Zymomonas mobilis ZMO1721 – Glyoxalase/bleomycin resistance protein/dioxygenase

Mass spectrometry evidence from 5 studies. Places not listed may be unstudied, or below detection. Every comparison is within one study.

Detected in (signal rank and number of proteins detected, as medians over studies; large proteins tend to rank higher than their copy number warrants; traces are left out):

cultured cells  rank 170 of 1500 (5 studies, 120 to 250)

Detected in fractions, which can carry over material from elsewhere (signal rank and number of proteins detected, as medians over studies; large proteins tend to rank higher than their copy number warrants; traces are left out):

cultured cells, culture medium  rank 130 of 1200 (1 study)

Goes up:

cellobiose-adapted growth vs glucose growth [cell pellets of Zymomonas mobilis ZM4 expressing Caulobacter crescentus glycosyl hydrolase GH3]: 1.9-fold (n=3)
aerobic vs anaerobic growth, rich medium, growth phase [Zymomonas mobilis ZM4 cells grown in rich medium with glucose]: 1.5-fold (n=3)
aerobic vs anaerobic growth, rich medium, stationary phase [Zymomonas mobilis ZM4 cells grown in rich medium with glucose]: 2.3-fold (n=3)
6 h vs first sample during ammonium-limited shift to N2 fixation [anaerobic minimal-medium cultures of Zymomonas mobilis ZM4 grown on glucose]: 1.7-fold (n=3)
0.8 M ethanol vs untreated minimal medium [Zymomonas mobilis ZM4 cultures grown anaerobically]: 1.6-fold (n=3)
0.1 M isobutanol vs untreated minimal medium [Zymomonas mobilis ZM4 cultures grown anaerobically]: 2.1-fold (n=4)
0.15 M isobutanol vs untreated minimal medium [Zymomonas mobilis ZM4 cultures grown anaerobically]: 4.7-fold (n=4)